Title: CHIB – Chitinase, Zea mays

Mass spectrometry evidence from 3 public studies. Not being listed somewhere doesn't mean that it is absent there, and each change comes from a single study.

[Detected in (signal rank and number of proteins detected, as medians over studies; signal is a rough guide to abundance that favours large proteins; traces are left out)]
• embryo: rank 180 of 1400 (1 study)
• callus: rank 200 of 1400 (1 study)
• root: rank 780 of 3100 (2 studies, 490 to 1100)
• leaf: rank 770 of 1500 (1 study)

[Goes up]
• leaves of popcorn maize seedlings of the osmotic-tolerant inbred line 1824-2 | PEG osmotic stress vs control in tolerant line | 5.2× (n=3)
• leaves of popcorn maize seedlings of the osmotic-sensitive inbred line 1877-3 | PEG osmotic stress vs control in sensitive line | 8.9× (n=3)

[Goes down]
• roots of greenhouse-grown maize plants inoculated with Andropogon virginicus soil rhizobiota | live vs autoclaved Andropogon inoculum, both under ambient moisture | 3.9× (n=3)